# Troponin I 2 (unc-27) in Caenorhabditis elegans

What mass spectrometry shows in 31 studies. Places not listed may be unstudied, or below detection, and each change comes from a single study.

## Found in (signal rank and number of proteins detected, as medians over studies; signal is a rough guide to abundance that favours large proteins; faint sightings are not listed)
whole body (Caenorhabditis elegans with Salmonella enterica); rank 38 of 320 (1 study)
whole body; rank 170 of 4900 (8 studies, middle half 140 to 250)
whole organism; rank 170 of 3800 (7 studies, 78 to 220)
L4 larva; rank 200 of 3800 (2 studies, 150 to 250)
dauer larva; rank 220 of 3100 (1 study)
whole animal; rank 270 of 4300 (5 studies, 170 to 890)
young adult; rank 240 of 3000 (4 studies, 120 to 550)
adult worm; rank 200 of 2100 (1 study)
gravid adult; rank 370 of 3400 (1 study)
whole worm; rank 300 of 1400 (1 study)
larva; rank 540 of 3300 (1 study)
gonad; rank 1800 of 2700 (1 study)

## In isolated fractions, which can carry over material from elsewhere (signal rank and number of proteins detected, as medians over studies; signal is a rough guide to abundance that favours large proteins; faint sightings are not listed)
L4 larva, mitochondria; rank 220 of 5900 (1 study)
whole animal, polysomes; rank 470 of 2900 (1 study)
whole-animal lysate, soluble fraction; rank 730 of 4000 (1 study)
whole-animal lysate, insoluble fraction; rank 630 of 2700 (1 study)

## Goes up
insoluble fraction of lysate from non-synchronized hsp-17 deletion Caenorhabditis elegans heated at 37 °C; added Hsp16.2 vs no added chaperone: 3.9-fold (n=4)
whole adult C. elegans worms; daf-2(e1370) vs wild type, both at day 15 of adulthood: 2.2-fold (n=4)

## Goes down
whole daf-2(e1370) mutant Caenorhabditis elegans larvae; L3 larvae (exiting dauer) vs dauer larvae: 3-fold (n=3)
insoluble fraction of lysate from non-synchronized hsp-17 deletion Caenorhabditis elegans heated at 37 °C; added Sip1 vs no added chaperone: 1.8-fold (n=4)